Dlat (Dihydrolipoyllysine-residue acetyltransferase component of pyruvate dehydrogenase complex, mitochondrial) in Rattus norvegicus [P08461]

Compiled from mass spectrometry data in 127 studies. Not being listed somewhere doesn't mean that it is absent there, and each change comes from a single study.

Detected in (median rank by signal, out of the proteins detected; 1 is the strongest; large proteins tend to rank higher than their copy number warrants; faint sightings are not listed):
• left ventricle | rank 41 of 5400 (1 study)
• left atrium | rank 59 of 5600 (1 study)
• right atrium | rank 60 of 5700 (1 study)
• right ventricle | rank 52 of 3200 (2 studies, 45 to 60)
• atrial cardiomyocytes | rank 70 of 4400 (1 study)
• spermatocytes | rank 81 of 4300 (1 study)
• heart | rank 71 of 2100 (14 studies, middle half 59 to 110)
• brain | rank 95 of 3200 (9 studies, middle half 80 to 110)
• spermatids | rank 120 of 4200 (1 study)
• skeletal muscle | rank 90 of 2600 (2 studies, 42 to 140)
• heart left ventricle | rank 100 of 3000 (6 studies, 51 to 140)
• neocortex | rank 110 of 3300 (1 study)
• kidney | rank 130 of 4000 (6 studies, 28 to 280)
• hippocampus | rank 130 of 4000 (11 studies, middle half 110 to 170)
• heart ventricle | rank 100 of 2100 (1 study)
• testis | rank 130 of 3000 (4 studies, 52 to 200)
• muscle | rank 95 of 1400 (1 study)
• submandibular gland | rank 180 of 4700 (1 study)
• kidney tubules | rank 210 of 5900 (1 study)
• medial amygdala | rank 180 of 4500 (1 study)
• spinal cord | rank 210 of 5500 (4 studies, 110 to 640)
• nucleus accumbens | rank 220 of 5900 (2 studies, 190 to 260)
• lateral septum | rank 180 of 3800 (1 study)
• Sertoli cells | rank 200 of 4400 (1 study)
• trigeminal ganglion | rank 230 of 4800 (1 study)
• medial prefrontal cortex | rank 220 of 4500 (1 study)
• cardiomyocytes | rank 200 of 3500 (4 studies, 54 to 300)
• spinal dorsal horn | rank 150 of 1700 (1 study)
• frontal cortex | rank 280 of 5800 (2 studies, 250 to 300)
• glomerulus | rank 300 of 6200 (1 study)
• oligodendrocyte precursor cells | rank 230 of 3400 (1 study)
• cerebellar white matter | rank 280 of 4900 (1 study)
• cortical neurons | rank 230 of 3300 (2 studies, 200 to 270)
• neurointermediate lobe of pituitary | rank 360 of 7400 (2 studies, 250 to 470)
• cerebellum molecular layer | rank 310 of 5100 (1 study)
• cultured neuronal cells | rank 380 of 6300 (1 study)
• gastrocnemius muscle | rank 100 of 400 (1 study)
• cerebral cortex | rank 360 of 3900 (1 study)
• prostate | rank 360 of 3900 (1 study)
• cochlea | rank 270 of 2000 (1 study)
• NR8383 cells | rank 390 of 3700 (2 studies, 310 to 470)
• spleen | rank 330 of 2600 (1 study)
• cardiomyocyte-neuron co-culture | rank 320 of 2500 (1 study)
• lung | rank 480 of 5100 (3 studies, 290 to 760)
• plantaris muscle | rank 230 of 1100 (1 study)
• visual cortex | rank 310 of 1900 (1 study)
• tibialis anterior muscle | rank 180 of 640 (1 study)
• bone marrow mesenchymal stromal cells | rank 610 of 7300 (1 study)
• liver | rank 420 of 3000 (14 studies, middle half 310 to 620)
• cardiac fibroblasts | rank 410 of 2800 (1 study)
• intestinal fluid | rank 200 of 480 (1 study)
• thymus | rank 640 of 3800 (1 study)
• liver microtissues | rank 330 of 880 (1 study)
• primary hepatocytes | rank 520 of 2200 (1 study)
• ependymal cells | rank 390 of 1100 (1 study)
• INS-1E cells | rank 980 of 6300 (2 studies, 570 to 1400)
• colon | rank 530 of 1800 (1 study)
• retina | rank 330 of 690 (1 study)
• INS-1 832/13 cells | rank 770 of 3200 (1 study)
• astrocytes | rank 650 of 2200 (2 studies, 510 to 790)
• NR8383 macrophages | rank 530 of 1300 (1 study)
• blood | rank 610 of 1400 (1 study)
• C6 cells | rank 540 of 1100 (2 studies, 360 to 720)
• ovary | rank 830 of 2400 (1 study)
• PC12 cells | rank 1100 of 3700 (2 studies, 650 to 1600)
• primitive heart tube | rank 1600 of 7100 (1 study)
• INS-1 cells | rank 1500 of 5000 (1 study)
• RCS cells | rank 1600 of 3400 (1 study)
• heart primordium | rank 2500 of 7200 (1 study)

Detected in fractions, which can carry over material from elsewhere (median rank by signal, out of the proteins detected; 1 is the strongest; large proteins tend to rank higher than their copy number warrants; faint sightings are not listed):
• forebrain, postsynaptic density lattice | rank 14 of 360 (1 study)
• striatum, membranes | rank 54 of 2400 (1 study)
• hippocampus, synaptosomes | rank 62 of 2100 (1 study)
• prefrontal cortex, synaptosomes | rank 72 of 1800 (1 study)
• liver, microsomes | rank 140 of 5400 (1 study)
• frontal cortex, synaptosomes | rank 160 of 6700 (1 study)
• right ventricle, mitochondria | rank 120 of 2500 (1 study)
• heart, mitochondria | rank 83 of 790 (1 study)
• cultured neurons, membranes | rank 200 of 2300 (1 study)
• cardiomyocytes, membranes and myofilaments | rank 170 of 1500 (1 study)
• hippocampus, synaptoneurosomes | rank 310 of 3800 (1 study)
• INS-1E cells, membranes | rank 630 of 9300 (1 study)
• spermatids, manchette | rank 280 of 1700 (1 study)
• juxtamedullary renal cortex, depleted of abundant proteins | rank 280 of 1500 (1 study)
• outer renal cortex, depleted of abundant proteins | rank 280 of 1500 (1 study)
• PC12 cells, culture medium | rank 320 of 1200 (1 study)
• brain, synaptic vesicles | rank 580 of 3200 (1 study)
• L6 myoblasts, membranes | rank 1400 of 6200 (1 study)
• INS-1E cells, nucleus | rank 2500 of 9300 (1 study)

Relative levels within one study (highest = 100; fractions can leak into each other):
• left ventricle 100, right ventricle 93, right atrium 47, left atrium 43
• heart 100, skeletal muscle 48, brain 38, kidney 28, down to spleen 3
• skeletal muscle 100, kidney 94, testis 42, lung 18
• brain 100, kidney 86, testis 43, liver 34
• fractions of INS-1E cells: membranes 100, whole 38, nucleus 18, cytoplasm 1

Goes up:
• angiotumoroids of primary rat breast tumor cells co-cultured with adipose-derived microvascular fragments in low-attachment culture vs spheroids of primary rat breast tumor cells grown in low-attachment culture | angiotumoroid (tumor cells plus microvascular fragments) vs tumor cell spheroid | 1.5x (n=4)
• membrane-enriched fraction of rat L6 myoblast cell line differentiated into myotubes | 3 days of differentiation vs undifferentiated myoblasts | 1.4x (n=3)
• membrane-enriched fraction of rat L6 myoblast cell line differentiated into myotubes | 7-day myotubes vs undifferentiated myoblasts | 1.8x (n=3)
• liver of rats | ZSF1 obese HFpEF vs WKY control | 2.5x (n=5)

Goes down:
• neonatal rat ventricular myocytes in culture | Tbx18 transduction vs GFP transduction | 1.3x (n=5)

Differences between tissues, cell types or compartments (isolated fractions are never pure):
• Rattus norvegicus brain | synaptic vesicle fraction vs synaptosome fraction | 88x lower (n=3)
• Rattus norvegicus | brain vs liver | 2.8x higher (n=3)
• Rattus norvegicus | cardiac fibroblasts vs cardiomyocytes | 3x lower (n=3)
• Rattus norvegicus INS-1E cells | cytoplasm vs total lysate | 44x lower (n=3)
• Rattus norvegicus INS-1E cells | membrane fraction vs total lysate | 2.1x higher (n=3)
• Rattus norvegicus INS-1E cells | nucleus vs total lysate | 2.2x lower (n=3)
• Rattus norvegicus | kidney vs lung | 7.1x higher (n=8, technical repeats)
• Rattus norvegicus | kidney vs liver | 2.3x higher (n=3)
• Rattus norvegicus | tubules vs glomeruli, after ex vivo perifusion | 2x higher (n=3)
• heart tissue of rats | left atrium vs left ventricle | 2.1x lower (n=3)
• Rattus norvegicus | liver vs brain | 3.5x lower (n=8, technical repeats)
• Rattus norvegicus | lung vs kidney | 5.5x lower (n=4)
• Rattus norvegicus | skeletal muscle vs liver, both fresh frozen | 6.1x higher (n=4)
• heart tissue of rats | right atrium vs right ventricle | 2x lower (n=3)
• Rattus norvegicus | testis vs kidney | 2.2x lower (n=4)